Felis catus FBLN1 – Fibulin-1

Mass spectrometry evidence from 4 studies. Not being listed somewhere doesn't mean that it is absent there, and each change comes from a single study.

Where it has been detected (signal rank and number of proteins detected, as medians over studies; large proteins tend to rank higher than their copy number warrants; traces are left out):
• blood serum — no. 99 of 1600 (1 study)
• oocytes — no. 280 of 3200 (1 study)
• connective tissue — no. 220 of 1800 (1 study)
• renal medulla — no. 450 of 2400 (1 study)
• renal cortex — no. 650 of 2600 (1 study)